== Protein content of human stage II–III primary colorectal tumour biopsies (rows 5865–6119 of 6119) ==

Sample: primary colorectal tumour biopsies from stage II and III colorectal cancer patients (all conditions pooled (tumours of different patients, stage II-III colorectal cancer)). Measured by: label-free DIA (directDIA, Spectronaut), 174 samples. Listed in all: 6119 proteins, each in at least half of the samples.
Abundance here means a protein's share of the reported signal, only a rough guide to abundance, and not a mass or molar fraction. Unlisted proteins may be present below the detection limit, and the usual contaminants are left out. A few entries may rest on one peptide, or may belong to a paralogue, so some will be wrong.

5865. IFITM2; 14 ppm
5866. CHRAC1; 13 ppm
5867. COMMD1; 13 ppm
5868. CSNK1G3; 13 ppm
5869. TIMP2; 13 ppm
5870. BST2; 13 ppm
5871. NOM1; 13 ppm
5872. IFT74; 13 ppm
5873. COMMD5; 13 ppm
5874. TIMM23/TIMM23B; 13 ppm
5875. CDC42BPA; 13 ppm
5876. LYRM4; 13 ppm
5877. SYTL1; 13 ppm
5878. USP16; 13 ppm
5879. VPS33B; 13 ppm
5880. GTF2E2; 13 ppm
5881. ZMYM4; 13 ppm
5882. ZNF318; 13 ppm
5883. NPNT; 13 ppm
5884. DGKQ; 13 ppm
5885. RPL36A/RPL36AL; 13 ppm
5886. SPOUT1; 13 ppm
5887. CYRIA; 13 ppm
5888. ARID4B; 13 ppm
5889. IGLV3-25; 13 ppm
5890. TNIP1; 13 ppm
5891. METTL2B; 13 ppm
5892. CDHR5; 13 ppm
5893. CSGALNACT2; 13 ppm
5894. IGF1R; 13 ppm
5895. SOS1; 13 ppm
5896. YIF1B; 13 ppm
5897. MAU2; 13 ppm
5898. SLC25A15; 13 ppm
5899. CARD19; 13 ppm
5900. HDAC3; 12 ppm
5901. ASF1A; 12 ppm
5902. MID1; 12 ppm
5903. EPS8L1; 12 ppm
5904. L1CAM; 12 ppm
5905. COX14; 12 ppm
5906. TLK2; 12 ppm
5907. CDKN2A; 12 ppm
5908. GBP5; 12 ppm
5909. ABHD5; 12 ppm
5910. PRNP; 12 ppm
5911. APTX; 12 ppm
5912. UPF3B; 12 ppm
5913. C9orf72; 12 ppm
5914. INTS8; 12 ppm
5915. ELOA; 12 ppm
5916. SYBU; 12 ppm
5917. WDR7; 12 ppm
5918. RENBP; 12 ppm
5919. RSRC1; 12 ppm
5920. SUZ12; 12 ppm
5921. TMEM176A; 12 ppm
5922. CENPF; 12 ppm
5923. EIF2D; 12 ppm
5924. C6orf120; 12 ppm
5925. NVL; 12 ppm
5926. GNG2; 12 ppm
5927. DDR1; 12 ppm
5928. LRRC41; 12 ppm
5929. RALGAPA1; 12 ppm
5930. TSPO; 12 ppm
5931. TMEM120A; 12 ppm
5932. CCNY; 12 ppm
5933. NDUFB7; 12 ppm
5934. WIPI2; 12 ppm
5935. ZNF703; 12 ppm
5936. SEMA4B; 12 ppm
5937. ITSN2; 11 ppm
5938. MTFR1L; 11 ppm
5939. CLIC3; 11 ppm
5940. PTRH1; 11 ppm
5941. SMC6; 11 ppm
5942. ITGA4; 11 ppm
5943. LENG8; 11 ppm
5944. TAOK2; 11 ppm
5945. CD320; 11 ppm
5946. SLC30A6; 11 ppm
5947. CHST4; 11 ppm
5948. PIK3R2; 11 ppm
5949. SYNE1; 11 ppm
5950. SLC25A32; 11 ppm
5951. PGAP4; 11 ppm
5952. PXMP4; 11 ppm
5953. MAP3K5; 11 ppm
5954. NRP1; 11 ppm
5955. AAK1; 11 ppm
5956. PKIG; 11 ppm
5957. TMEM238; 11 ppm
5958. YBX2; 11 ppm
5959. ARHGEF10; 11 ppm
5960. CASP4; 11 ppm
5961. RING1; 11 ppm
5962. DGCR8; 11 ppm
5963. SULT2A1; 11 ppm
5964. TTF2; 11 ppm
5965. TRAPPC2/TRAPPC2B; 11 ppm
5966. KMT2D; 11 ppm
5967. PRCC; 11 ppm
5968. BLOC1S2; 10 ppm
5969. CHCHD4; 10 ppm
5970. MCUB; 10 ppm
5971. DOHH; 10 ppm
5972. CEMIP; 10 ppm
5973. HORMAD2; 10 ppm
5974. DR1; 10 ppm
5975. DCAF6; 10 ppm
5976. UBE2Z; 10 ppm
5977. POM121C; 10 ppm
5978. PCIF1; 10 ppm
5979. KIF5C; 10 ppm
5980. CDK5RAP1; 10 ppm
5981. DHX33; 10 ppm
5982. TSPYL1; 10 ppm
5983. CPEB4/CPEB2/CPEB3; 10 ppm
5984. MRTFB; 10 ppm
5985. TSC1; 10 ppm
5986. RPS29; 10 ppm
5987. CHCHD1; 10 ppm
5988. PARP16; 9.9 ppm
5989. JUN; 9.9 ppm
5990. ZFAND1; 9.9 ppm
5991. C2CD2L; 9.8 ppm
5992. HLCS; 9.7 ppm
5993. GABARAP/GABARAPL1; 9.7 ppm
5994. RREB1; 9.7 ppm
5995. SPATS2; 9.7 ppm
5996. BRD2; 9.7 ppm
5997. TRAF6; 9.7 ppm
5998. POLE3; 9.6 ppm
5999. PPOX; 9.5 ppm
6000. HEMK2; 9.5 ppm
6001. PANX1; 9.5 ppm
6002. KTI12; 9.3 ppm
6003. ADCK5; 9.3 ppm
6004. INTS2; 9.1 ppm
6005. DTX2; 9.1 ppm
6006. MCUR1; 9.1 ppm
6007. STEAP4; 9.1 ppm
6008. LDB3; 9.1 ppm
6009. SLC20A2; 9 ppm
6010. MICALL1; 9 ppm
6011. SCAF8; 9 ppm
6012. CHCHD6; 9 ppm
6013. MGAT4B; 8.9 ppm
6014. ELF3; 8.8 ppm
6015. MRPS24; 8.7 ppm
6016. CHD7; 8.7 ppm
6017. LGI4; 8.7 ppm
6018. PPP1R12C; 8.7 ppm
6019. TMEM14C; 8.6 ppm
6020. PRKCH/PRKCE; 8.6 ppm
6021. RRN3; 8.6 ppm
6022. PCDHGB7; 8.6 ppm
6023. COMMD10; 8.5 ppm
6024. FER1L6; 8.5 ppm
6025. GNB4; 8.4 ppm
6026. APLP2; 8.4 ppm
6027. CALCOCO2; 8.3 ppm
6028. CARD9; 8.3 ppm
6029. F8A1; 8.2 ppm
6030. SLC25A17; 8.2 ppm
6031. JMJD7; 8.2 ppm
6032. CD99; 8.2 ppm
6033. DNAJC5; 8.1 ppm
6034. IP6K1; 8 ppm
6035. RNF149; 8 ppm
6036. GGPS1; 7.9 ppm
6037. UCKL1; 7.9 ppm
6038. DPT; 7.8 ppm
6039. RP9; 7.7 ppm
6040. TYROBP; 7.6 ppm
6041. ZFP91; 7.6 ppm
6042. ACOT2; 7.6 ppm
6043. PREX1; 7.5 ppm
6044. MXRA7; 7.5 ppm
6045. ZNF830; 7.4 ppm
6046. FAM210B; 7.4 ppm
6047. REXO4; 7.3 ppm
6048. XIAP; 7.2 ppm
6049. RPF1; 7.2 ppm
6050. ZNF280C; 7.1 ppm
6051. FAM111A; 7.1 ppm
6052. NDUFA1; 7.1 ppm
6053. TEAD3; 7.1 ppm
6054. GPATCH8; 7 ppm
6055. GIMAP1; 6.9 ppm
6056. IGLV3-21; 6.9 ppm
6057. FGR; 6.9 ppm
6058. TRIM15; 6.8 ppm
6059. COMMD8; 6.8 ppm
6060. RAB11FIP5; 6.8 ppm
6061. STX11; 6.8 ppm
6062. POLR3B; 6.8 ppm
6063. RASSF2; 6.6 ppm
6064. PLIN1; 6.6 ppm
6065. PI4KB; 6.6 ppm
6066. PIK3CB; 6.6 ppm
6067. SP1; 6.6 ppm
6068. TAF7; 6.4 ppm
6069. INCENP; 6.4 ppm
6070. RCSD1; 6.4 ppm
6071. NBEAL1; 6.3 ppm
6072. RPUSD2; 6.2 ppm
6073. IRF4; 6.2 ppm
6074. CPM; 6.1 ppm
6075. ERCC4; 6.1 ppm
6076. ERBB3; 6.1 ppm
6077. NOMO1; 6.1 ppm
6078. COQ8B; 6 ppm
6079. FPGS; 5.9 ppm
6080. RNF5; 5.8 ppm
6081. CDK4; 5.7 ppm
6082. TRPC4AP; 5.7 ppm
6083. TANGO6; 5.7 ppm
6084. PLAU; 5.6 ppm
6085. EPHA1; 5.6 ppm
6086. ARHGAP45; 5.6 ppm
6087. ETV6; 5.6 ppm
6088. TMEM41B; 5.5 ppm
6089. BLTP2; 5.5 ppm
6090. PARP10; 5.4 ppm
6091. IPO13; 5.3 ppm
6092. HAPLN3; 5.2 ppm
6093. AP1S3; 5.1 ppm
6094. MTO1; 5.1 ppm
6095. COQ10B; 5.1 ppm
6096. TSPAN14; 5 ppm
6097. COX15; 5 ppm
6098. BSDC1; 4.8 ppm
6099. MTERF4; 4.8 ppm
6100. SLC39A7; 4.8 ppm
6101. NUF2; 4.5 ppm
6102. RBL1; 4.4 ppm
6103. CCNL2; 4.3 ppm
6104. SRGAP2; 4.1 ppm
6105. HPS5; 4.1 ppm
6106. LRATD2; 4 ppm
6107. TMEM102; 4 ppm
6108. ATP7B; 3.8 ppm
6109. MOGAT2; 3.6 ppm
6110. CCNT1; 3.2 ppm
6111. RFX5; 2.8 ppm
6112. MAP3K6; 2.7 ppm
6113. ERCC1; 2.7 ppm
6114. ERCC8; 2.6 ppm
6115. CCM2; 2.4 ppm
6116. CLTA; 2.4 ppm
6117. HECA; 2 ppm
6118. MST1/MST1L; 1.7 ppm
6119. RNF185; 0.92 ppm